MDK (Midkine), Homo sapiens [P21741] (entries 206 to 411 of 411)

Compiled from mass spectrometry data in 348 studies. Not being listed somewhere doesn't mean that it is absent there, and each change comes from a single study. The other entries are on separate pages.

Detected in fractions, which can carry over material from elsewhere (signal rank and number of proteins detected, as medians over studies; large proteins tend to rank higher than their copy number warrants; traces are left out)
* AsPC-1 cells, culture medium | no. 210 of 1300 (1 study)
* breast cancer cell lines, culture medium | no. 240 of 1500 (1 study)
* colorectal cancer organoids, culture medium | no. 380 of 3700 (1 study)
* iPSC-derived astrocytes, extracellular vesicles (Homo sapiens with JC polyomavirus) | no. 390 of 3600 (1 study)
* neuroblastoma xenograft, plasma membrane | no. 430 of 4300 (1 study)
* HCT116 cells, extracellular vesicles | no. 290 of 1800 (1 study)
* hTERT-RPE1 cells, culture medium | no. 160 of 540 (1 study)
* pancreatic cancer cell lines, culture medium | no. 440 of 4100 (1 study)
* RPE-1 cells, cell-derived extracellular matrix | no. 260 of 1200 (1 study)
* brain microvascular endothelial cells, extracellular vesicles | no. 360 of 2200 (2 studies, 23 to 690)
* SUIT-2 cells, culture medium | no. 330 of 1900 (1 study)
* HEK293T cells, culture medium | no. 300 of 1600 (1 study)
* SW480 cells, culture medium | no. 470 of 3700 (2 studies, 220 to 720)
* skin, amyloid fibril extract | no. 340 of 1900 (1 study)
* IMR-5 cells, plasma membrane | no. 530 of 4500 (1 study)
* Caco-2 cells, culture medium | no. 370 of 2100 (2 studies, 160 to 570)
* SH-SY5Y cells, plasma membrane | no. 550 of 4600 (1 study)
* NLF cells, plasma membrane | no. 540 of 4300 (1 study)
* induced pluripotent stem cells, culture medium | no. 330 of 1600 (1 study)
* MCF-7 cells, extracellular vesicles | no. 380 of 2100 (1 study)
* HEK293 cells, exported nanoparticle-condensate complexes | no. 440 of 2500 (1 study)
* brain microvascular endothelial cells, extracellular vesicles (Homo sapiens with Escherichia coli) | no. 310 of 1200 (1 study)
* MCF10A cells, extracellular vesicles | no. 290 of 1000 (1 study)
* K562 cells, extracellular vesicles | no. 350 of 1200 (1 study)
* HPDE cells, culture medium | no. 450 of 2000 (1 study)
* COLO 205 cells, extracellular vesicles | no. 470 of 2100 (1 study)
* Huh7 cells, culture medium | no. 390 of 1400 (1 study)
* dental pulp stem cells, culture medium | no. 500 of 2300 (1 study)
* LoVo cells, extracellular vesicles | no. 500 of 2000 (1 study)
* HCC4018 cells, culture medium | no. 440 of 1500 (1 study)
* bone marrow mesenchymal stromal cells, culture medium | no. 570 of 1900 (1 study)
* MDA-MB-231 cells, culture medium | no. 670 of 2700 (1 study)
* Expi293F cells, extracellular vesicles | no. 710 of 2900 (1 study)
* Kelly cells, plasma membrane | no. 790 of 3400 (1 study)
* NBL-S cells, plasma membrane | no. 960 of 4800 (1 study)
* lung cancer cell lines, culture medium | no. 900 of 4100 (1 study)
* HNSCC cell lines, culture medium | no. 780 of 3000 (1 study)
* colorectal cancer cell lines, culture medium | no. 930 of 4100 (1 study)
* cancer-associated fibroblasts, culture medium | no. 950 of 4100 (1 study)
* NGP cells, plasma membrane | no. 1400 of 5500 (1 study)

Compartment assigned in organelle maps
* Golgi apparatus, including endosome and lysosome (UniProt gives secreted) | MCF7 cells, NCI-H322 cells
* nucleus (UniProt gives secreted) | NCI-H1975 cells
* high-density nucleosol, including ribosome (UniProt gives secreted) | HCC827 cells

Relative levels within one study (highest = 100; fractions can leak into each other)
* autonomic ganglia cancer cell lines 100, pancreas cancer cell lines 42, bone cancer cell lines 26, liver cancer cell lines 25, down to urinary tract cancer cells 8
* HCC1569 cells 100, BT-549 cells 98, HCC1187 cells 81, HCC70 cells 25, down to HCC1954 cells 10
* CAL-51 cells 100, HCC38 cells 45, MCF7 cells 39, T47D cells 28, down to BT-20 cells 15
* SUM185PE cells 100, BT-549 cells 99, HCC1937 cells 67, HCC1599 cells 60, down to MDA-MB-453 cells 18
* embryoid bodies 100, foreskin fibroblasts 85, induced pluripotent stem cells 38
* RKO cells 100, induced pluripotent stem cells 36, HT-29 cells 22
* embryoid bodies 100, embryonic stem cells 62, foreskin fibroblasts 24
* embryoid bodies 100, embryonic stem cells 58, foreskin fibroblasts 23
* RCH-ACV cells 100, 697 cells 94, Kasumi-9 cells 75, HAL-01 cells 61, down to TANOUE cells 5
* COR-L24 cells 100, SU.86.86 cells 18, KYSE-270 cells 5, TT cells 2
* PLC/PRF/5 cells 100, HepG2 cells 93, HuH-6 cells 55, Hep3B cells 46, down to PH5CH hepatocytes 2
* AsPC-1 cells 100, SW1990 cells 45, PANC-1 cells 12, HPAC cells 7, down to MIA PaCa-2 cells 1
* PLC/PRF/5 cells 100, HepG2 cells 93, Huh-6 cells 55, Hep3B cells 46, down to PH5CH cells 2
* NCI-H1975 cells culture medium 100, NCI-H1437 cells culture medium 5, NCI-H23 cells culture medium 3
* fractions of MDA-MB-231 cells: small extracellular vesicles 100, motile vesicles 1

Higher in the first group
* vemurafenib (24 h) vs untreated — human A375 melanoma cells — 2.8x (n=3)
* IFN-beta deltaS13 1x vs mock — human A549 lung epithelial cells carrying an ISG15-promoter Renilla reporter (AIR cells) — quantified only in dS13 IFNb 1x (n=3)
* IFN-beta deltaS13 10x vs mock — human A549 lung epithelial cells carrying an ISG15-promoter Renilla reporter (AIR cells) — quantified only in dS13 IFNb 10x (n=3)
* doxycycline-induced EWSR1-FLI1 knockdown vs untreated — human A673 Ewing sarcoma cells with doxycycline-inducible EWSR1-FLI1 shRNA — 1.7x (n=3)
* Alzheimer's disease vs age-matched controls — angular gyrus of human brain, sarkosyl-insoluble fraction — 2.5x (n=44)
* IFN-gamma vs untreated — concentrated conditioned medium of human bone marrow-derived multipotent stromal cells cultured in serum-free medium — 2.4x (n=4)
* Alzheimer's disease vs control — sarkosyl-insoluble protein fraction from postmortem human brain — 12x (n=10)
* BT-549 triple-negative breast cancer cells vs non-tumorigenic MCF-10A cells — human BT-549 breast cancer cells vs human MCF-10A breast epithelial cells — 24x (n=9)
* 3D culture vs 2D culture — human C3A hepatocellular carcinoma cells — 5x (n=3)
* ancestral SARS-CoV-2 (3 days) vs not infected — human Calu-3 lung adenocarcinoma cells — 2.8x (n=3)
* alpha variant SARS-CoV-2 (3 days) vs not infected — human Calu-3 lung adenocarcinoma cells — 1.7x (n=3)
* day 25 vs day 0 of differentiation — human cerebral organoids derived from stem cells — 3.4x (n=4)
* day 43 vs day 0 of differentiation — human cerebral organoids derived from stem cells — 2x (n=4)
* doxycycline-induced EWSR1-FLI1 knockdown vs untreated — human CHLA-10 Ewing sarcoma cells with doxycycline-inducible EWSR1-FLI1 shRNA — 2.7x (n=3)
* colon tumour vs non-tumour mucosa — extracellular vesicles isolated from the interstitium of human colon tissue — 2x (n=10)
* inflamed Crohn's disease vs non-IBD control — colon mucosa from surgical resections of humans — 3.5x (n=8)
* Torin plus ATR inhibitor vs Torin alone — cultured human cells (FamC set) — 1.7x (n=4)
* embryoid bodies vs iPSCs — embryoid bodies differentiated from human hi12 iPSCs vs human hi12 induced pluripotent stem cells — 2.6x (n=3)
* embryoid body differentiation vs undifferentiated stem cells — embryoid bodies differentiated from human H9 embryonic stem cells vs human H9 embryonic stem cells — 1.6x (n=3)
* embryoid body differentiation vs undifferentiated stem cells — embryoid bodies differentiated from human HS980 embryonic stem cells vs human HS980 embryonic stem cells — 1.7x (n=3)
* doxycycline-induced EWSR1-FLI1 knockdown vs untreated — human EW-1 Ewing sarcoma cells with doxycycline-inducible EWSR1-FLI1 shRNA — 4.4x (n=3)
* doxycycline-induced EWSR1-FLI1 knockdown vs untreated — human EW-22 Ewing sarcoma cells with doxycycline-inducible EWSR1-FLI1 shRNA — 2.1x (n=3)
* doxycycline-induced EWSR1-FLI1 knockdown vs untreated — human EW-7 Ewing sarcoma cells with doxycycline-inducible EWSR1-FLI1 shRNA — 3.6x (n=3)
* neoplastic parenchyma vs histologically healthy acinar parenchyma — microdissected parenchymal regions of pancreas from pancreatic ductal adenocarcinoma patients — 3.3x (n=9)
* Alzheimer's disease (Braak 4-6) vs non-demented controls (Braak 0-3) — frontal cortex tissue homogenates from human donors — 2.4x (n=30)
* HSV-1 infection 36 h vs 0 h — human gingival fibroblasts cultured in vitro — 1.6x (n=3)
* HSV-1 infection 72 h vs 0 h — human gingival fibroblasts cultured in vitro — 1.6x (n=3)
* YRDC knockdown vs control knockdown, both in high threonine medium — human GSC456 glioblastoma stem cells — 2.5x (n=4)
* indisulam (24 h) vs DMSO — human HCT116 cells — 1.6x (n=6)
* non-peripartum cardiomyopathy vs healthy donors — left ventricular myocardium of adult women — 3.4x (n=4)
* AAV5 triple transfection (72 h) vs mock transfection — human FreeStyle 293-F (HEK293) suspension cells — 2.3x (n=3)
* E326K GCase overexpression vs empty vector — human Flp-In T-REx HEK293 cells inducibly expressing V5-FLAG-tagged GCase or empty vector — 1.3x (n=2)
* ferric ammonium citrate vs vehicle — human HEK-293 cells — 2.1x (n=3)
* hypoxia (1% O2, 1 week) vs normoxia (21% O2) — human HEK293 wild-type cells — 2.9x (n=3)
* TSPAN3 overexpression vs CD63 overexpression — extracellular vesicles from human HEK-293T cells — 1.9x (n=3)
* abasic-modified miR-34a vs negative control siRNA — human HEK293T cells — 1.9x (n=5)
* MARCHF6 knockout vs non-targeting control — human HEK293T cells — 1.5x (n=3)
* day 12 of hepatogenic differentiation vs day 0 undifferentiated — human induced pluripotent stem cells undergoing hepatogenic differentiation — 3.6x (n=4)
* 10 mM FAC vs untreated — human Huh7 hepatoma cells — 2.1x (n=4)
* 10 mM FAC with copper vs untreated — human Huh7 hepatoma cells — 1.6x (n=4)
* differentiation time point 10 vs time point 1 — human iPSC-derived NGN2-induced glutamatergic neurons — 11x (n=2)
* 9 days of differentiation vs undifferentiated iPSCs — human iPSC-derived NGN2-induced glial-free excitatory neurons (igNeurons) differentiated from iPSCs — 13x (n=3)
* day 14 of neuronal induction vs undifferentiated iPSCs — human iPSC-derived cells carrying doxycycline-inducible NGN2, cultured feeder-free — 2x (n=3)
* iPSC 201B7 vs parental dermal fibroblasts — human induced pluripotent stem cells 201B7 vs human dermal fibroblasts HDF1388 in culture — 13x (n=3)
* day 60 vs day 5 of maturation, wild type — human iPSC-derived cardiomyocytes — 16x (n=3)
* day 60 vs day 5 of maturation, cTnC D65A mutant — human iPSC-derived cardiomyocytes — 7.7x (n=3)
* day 3 of neuronal differentiation vs undifferentiated iPSCs — human KOLF2.1J iPSCs differentiated into neurons in culture — 3.3x (n=5)
* day 5 vs day 0 of doxycycline-induced NGN3 differentiation — human NGN3-inducible iPSC-derived neurons (NGN3m line) differentiated in culture — quantified only in Day 5 (n=3)
* day 5 vs day 3 of doxycycline-induced NGN3 differentiation — human NGN3-inducible iPSC-derived neurons (NGN3m line) differentiated in culture — 2.3x (n=3)
* day 4 of differentiation vs day 0 iPSCs — human Ff-I01 iPSCs differentiated into hepatocyte-like cells in 2D culture — 2.8x (n=2)
* day 7 of differentiation vs day 0 iPSCs — human Ff-I01 iPSCs differentiated into hepatocyte-like cells in 2D culture — 4.2x (n=3)
* day 9 of differentiation vs day 0 iPSCs — human Ff-I01 iPSCs differentiated into hepatocyte-like cells in 2D culture — 10x (n=3)
* day 11 of differentiation vs day 0 iPSCs — human Ff-I01 iPSCs differentiated into hepatocyte-like cells in 2D culture — 15x (n=3)
* day 13 of differentiation vs day 0 iPSCs — human Ff-I01 iPSCs differentiated into hepatocyte-like cells in 2D culture — 5.6x (n=3)
* basal-out suspension culture vs Matrigel culture, both in differentiation medium for 6 days — human jejunal enteroids derived from adult stem cells — quantified only in Basal-out enteroids (n=4)
* apical-out suspension culture vs Matrigel culture, both in differentiation medium for 6 days — human jejunal enteroids derived from adult stem cells — quantified only in Apical-out enteroids (n=4)
* CDS2 knockout vs control sgRNA — human K562 leukemia cells — 2.5x (n=4)
* ATP6V1E1 knockdown vs non-targeting control — lysosomes isolated by Lyso-IP from human K562 CRISPRi cells (total lysosomal extract) — 4.6x (n=3)
* hypoxia (1% O2, 48 h) then 5-day normoxic recovery vs normoxia at day 25 — iPSC-derived kidney organoids at day 25 of differentiation — 1.6x (n=4)
* day 34 vs day 22 of differentiation — kidney organoids differentiated from human induced pluripotent stem cells — 1.6x (n=3)
* hepatocellular carcinoma tumor vs adjacent non-tumor tissue — liver tissue from patients with hepatocellular carcinoma — 3.2x (n=124)
* human plasma-like medium vs conventional DMEM, both in 2D culture — human MCF-7 breast cancer cells — 1.7x (n=4)
* IGF1 supplementation vs none, day 5 of differentiation — primary human myotubes differentiated in culture from skeletal muscle myoblasts in serum-free medium — 1.9x (n=4)
* day 10 vs day 1 of differentiation, without IGF1 — primary human myotubes differentiated in culture from skeletal muscle myoblasts in serum-free medium — 4.9x (n=4)
* day 10 vs day 1 of differentiation, with IGF1 — primary human myotubes differentiated in culture from skeletal muscle myoblasts in serum-free medium — 3.5x (n=4)
* day 21 neural stem cells vs day 0 iPSCs — 3D neural stem cell spheroids derived from human SBAD2 iPSCs by neural induction vs human SBAD2 induced pluripotent stem cells — 22x (n=5)
* DOT1L inhibitor vs DMSO — human OCI-Ly8 diffuse large B cell lymphoma cells — 2.2x (n=4)
* EZH2 inhibitor vs DMSO — human OCI-Ly8 diffuse large B cell lymphoma cells — 3.4x (n=4)
* DOT1L inhibitor plus EZH2 inhibitor vs DMSO — human OCI-Ly8 diffuse large B cell lymphoma cells — 6x (n=4)
* radioresistant OE33R vs parental radiosensitive OE33P — human OE33 oesophageal adenocarcinoma cells — 1.6x (n=4)
* compound T (48 h) vs DMSO — human PC3 cells — 2.4x (n=3)
* doxycycline-induced EWSR1-FLI1 knockdown vs untreated — human RD-ES Ewing sarcoma cells with doxycycline-inducible EWSR1-FLI1 shRNA — 3.5x (n=3)
* differentiated vs undifferentiated, wild type — human SH-SY5Y neuroblastoma cells — 17x (n=3)
* retinoic acid in 10% FBS for 6 days vs undifferentiated — human SH-SY5Y neuroblastoma cells — 9.7x (n=3)
* retinoic acid then retinoic acid plus TPA in 10% FBS for 6 days vs undifferentiated — human SH-SY5Y neuroblastoma cells — 8.4x (n=3)
* retinoic acid in 3% FBS for 6 days vs undifferentiated — human SH-SY5Y neuroblastoma cells — 10x (n=3)
* retinoic acid then retinoic acid plus TPA in 3% FBS for 6 days vs undifferentiated — human SH-SY5Y neuroblastoma cells — 6.9x (n=3)
* differentiation for 10 days vs undifferentiated, wild type — human SH-SY5Y neuroblastoma cells — 3.9x (n=3)
* doxycycline-induced EWSR1-FLI1 knockdown vs untreated — human SK-ES-1 Ewing sarcoma cells with doxycycline-inducible EWSR1-FLI1 shRNA — 1.9x (n=3)
* EZH2 inhibitor vs DMSO — human SU-DHL-6 diffuse large B cell lymphoma cells — 2.1x (n=4)
* DOT1L inhibitor plus EZH2 inhibitor vs DMSO — human SU-DHL-6 diffuse large B cell lymphoma cells — 2x (n=4)
* 2% DMSO vs N2B27 medium without DMSO — human naive pluripotent stem cells differentiated in 2D culture toward trophectoderm — 1.8x

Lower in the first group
* CHIR99021 plus IFN-gamma vs IFN-gamma alone — concentrated conditioned medium of human bone marrow-derived multipotent stromal cells cultured in serum-free medium — 2.1x (n=4)
* prototypic OROV BeAn infection vs mock — brain organoids derived from human induced pluripotent stem cells — 2.5x (n=3)
* triple-negative breast tumor vs matched adjacent non-tumor tissue — surgically resected breast tissue from patients with triple-negative breast cancer — 1.5x (n=9)
* FBL knockdown vs scrambled control, 48 h — cultured human cells — 1.9x (n=3)
* FBL knockdown vs scrambled control, 96 h — cultured human cells — 3.1x (n=3)
* 40 µM berberine vs DMSO control — human HCT116 colon cancer cells — 2.3x (n=3, technical repeats)
* BI03058451 (1 µM, 24 h) vs DMSO — human HEK293 cells — 2.2x (n=3)
* cycloheximide (100 µg/ml, 24 h) vs DMSO — human HEK293 cells — 2.2x (n=3)
* CC-885 (1 µM, 24 h) vs DMSO — human HEK293 cells — 2x (n=3)
* MG132 (20 µM, 4 h) vs untreated — human HEK293 Flp-In T-REx cells expressing PSMA4-miniTurbo — 2.4x (n=4)
* TSPAN2 overexpression vs CD63 overexpression — extracellular vesicles from human HEK-293T cells — 1.7x (n=3)
* MG132 vs DMSO in complete medium — human HEK293T cells — 2x (n=4)
* MLN4924 vs DMSO in complete medium — human HEK293T cells — 2.2x (n=4)
* MG132 vs DMSO in cysteine-free medium — human HEK293T cells — 1.8x (n=4)
* MLN4924 vs DMSO in cysteine-free medium — human HEK293T cells — 2.3x (n=4)
* PNPLA3-I148M vs wild-type PNPLA3 — human Hep3B hepatoma cells with endogenous PNPLA3 (HiBiT-tagged) — 1.3x (n=8)
* diclofenac plus interleukin-6 vs interleukin-6 alone — human HepG2 hepatoma cells — 2x (n=3)
* diclofenac vs DMSO vehicle — human HepG2 hepatoma cells — 1.9x (n=3)
* narciclasine (24 h) vs DMSO — human HMC3 microglial cells — 3.1x (n=3)
* 5 uM alpha-amanitin (24 h) vs DMSO control — secretome (conditioned medium) of human Huh-7 cells — 1.7x (n=2)
* day 15 vs day 9 of differentiation — human iPSC-derived NGN2-induced glial-free excitatory neurons (igNeurons) differentiated from iPSCs — 2.1x (n=3)
* day 21 vs day 15 of differentiation — human iPSC-derived NGN2-induced glial-free excitatory neurons (igNeurons) differentiated from iPSCs — 2.2x (n=3)
* passage 0 vs day 17 of differentiation — human induced pluripotent stem cells differentiated into keratinocytes in culture — 8.7x (n=5)
* day 21 of neuronal differentiation vs undifferentiated iPSCs — human KOLF2.1J iPSCs differentiated into neurons in culture — 1.8x (n=5)
* day 28 of neuronal differentiation vs undifferentiated iPSCs — human KOLF2.1J iPSCs differentiated into neurons in culture — 2.1x (n=5)
* H1N1 (MOI 5, 48 h) vs mock infection — human iPSC-derived (KOLF2.1J) neurons differentiated for 21 days — 1.9x (n=3)
* day 17 of differentiation vs day 0 iPSCs — human Ff-I01 iPSCs differentiated into hepatocyte-like cells in 2D culture — 2x (n=2)
* imatinib-resistant ImR vs parental K562, both drug-free — human K562 chronic myeloid leukemia cells and their imatinib-resistant derivative ImR — 1.3x (n=4)
* hypoxia (1% O2, 48 h) vs normoxia at day 20 — iPSC-derived kidney organoids at day 20 of differentiation — 1.7x (n=4)
* Melbourne Medium vs conventional DMEM, both in 2D culture — human MCF-7 breast cancer cells — 1.7x (n=4)
* TA shRNA knockdown vs wild type (10 days) — human MKL-1 Merkel cell carcinoma cells — 2.1x (n=3)
* IGF1 supplementation vs none, day 7 of differentiation — primary human myotubes differentiated in culture from skeletal muscle myoblasts in serum-free medium — 1.6x (n=4)
* IGF1 supplementation vs none, day 8 of differentiation — primary human myotubes differentiated in culture from skeletal muscle myoblasts in serum-free medium — 2x (n=4)
* IGF1 supplementation vs none, day 10 of differentiation — primary human myotubes differentiated in culture from skeletal muscle myoblasts in serum-free medium — 1.6x (n=4)
* compound T (48 h) vs DMSO — human NCI-H660 cells — 1.9x (n=3)
* vvDD-IL15 vaccinia virus infection vs mock — human PANC-1 pancreatic carcinoma cells — 1.6x (n=4)
* pancreatoblastoma vs acinar cell carcinoma — formalin-fixed paraffin-embedded pancreas tissue from people — 2.9x (n=10)
* day 59 duct-like organoids vs day 13 pancreatic progenitors — pancreatic cells differentiated in vitro from human embryonic stem cell line HUES8 — 2.6x (n=3)
* SHP099 vs DMSO — conditioned medium of human pancreatic stellate cells — 1.9x (n=3)
* 12 h after enzymatic dissociation vs undissociated monolayer — human induced pluripotent stem cell-derived retinal pigment epithelium monolayers — 2.7x (n=3)
* 48 h after enzymatic dissociation vs undissociated monolayer — human induced pluripotent stem cell-derived retinal pigment epithelium monolayers — 2.2x (n=3)
* day 60 vs day 40 — intact dorsal forebrain-enriched telencephalic organoids grown from human H9 embryonic stem cells — 1.7x (n=3)
* etoposide-resistant WERI-ETOR vs parental WERI-RB1 — human WERI-RB1 retinoblastoma cells — quantified only in WERI-RB1 (n=5)

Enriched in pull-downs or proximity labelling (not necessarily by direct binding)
* nanoparticle set A enrichment vs no nanoparticles — human cerebrospinal fluid peptides in the flow-through of mixed-mode anion exchange glycopeptide enrichment — 25x (n=2)
* nanoparticle set B enrichment vs no nanoparticles — human cerebrospinal fluid peptides in the flow-through of mixed-mode anion exchange glycopeptide enrichment — 5.8x (n=2)
* 3xFLAG-PDCD11 pull-down vs empty FLAG vector, with non-targeting siRNA — anti-FLAG pull-downs from human HEK293T cells — quantified only in PDCD11 siCTRL (n=3)
* 3xFLAG-RRP1B pull-down vs empty FLAG vector, with non-targeting siRNA — anti-FLAG pull-downs from human HEK293T cells — quantified only in RRP1B siCTRL (n=3)
* anti-GFP vs anti-IgG pull-down, cells expressing GFP — immunoprecipitates from human HEK293T cells — quantified only in anti-GFP, GFP (n=3)
* anti-GFP vs anti-IgG pull-down, cells expressing GFP-SPP — immunoprecipitates from human HEK293T cells — quantified only in anti-GFP, GFP-SPP (n=3)
* anti-GFP vs anti-IgG pull-down, cells expressing mRFP-Q74 and GFP — immunoprecipitates from human HEK293T cells — quantified only in anti-GFP, Q74+GFP (n=3)
* anti-GFP vs anti-IgG pull-down, cells expressing mRFP-Q74 and GFP-SPP — immunoprecipitates from human HEK293T cells — quantified only in anti-GFP, Q74+SPP (n=3)
* His-VHHp62 pull-down vs beads without VHHp62 — anti-His magnetic bead pull-downs from lysates of human Huh7 cells — 3.4x (n=3)
* anti-ORF1p pull-down vs mouse IgG pull-down — pull-downs from Krukenberg carcinoma tumor tissue (ovary) of a patient, second affinity capture set with RNasin — quantified only in anti-ORF1p (n=3)

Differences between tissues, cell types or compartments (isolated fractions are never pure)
* exomeres vs extracellular vesicle pellet, 2D culture — conditioned medium of human DiFi colorectal cancer cells — 3.7x higher (n=3)
* supermeres vs extracellular vesicle pellet, 2D culture — conditioned medium of human DiFi colorectal cancer cells — 3.7x higher (n=3)
* non-vesicular fraction vs small EVs — conditioned medium of human DiFi colorectal cancer cells grown in a 3D hollow-fiber bioreactor — quantified only in Non-vesicular (n=4)
* fibroblasts vs iPSCs — Homo sapiens — 2.1x higher (n=3)
* foreskin fibroblasts vs H9 embryonic stem cells — Homo sapiens — 2.5x lower (n=3)
* foreskin fibroblasts vs HS980 embryonic stem cells — Homo sapiens — 2.4x lower (n=3)
* HepG2 cells vs PH5CH hepatocytes — Homo sapiens — 32x higher (n=3)
* hiPS cells vs HEK293 cells, both carrying inducible KRAB-dCas9 — Homo sapiens — quantified only in inducible CRISPRi hiPSC (n=3)
* MoVes vs small EVs — extracellular vesicles from human MDA-MB-231 breast cancer cells — 61x lower (n=3)
* RKO cells vs iPSCs — Homo sapiens — 2.8x higher (n=3)
* subacromial bursa vs supraspinatus tendon — Homo sapiens — 6x lower (n=7)
* small membrane-bound remnants vs cell lysate — human SW480 colorectal cancer cells — quantified only in SW480 sMB-R (n=3)

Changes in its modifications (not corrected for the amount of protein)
* K87 acetylation (P21741): HDAC3 knockout with catalytically inactive HDAC3 vs wild type — human HAP1 cells — 1.5x higher (n=3)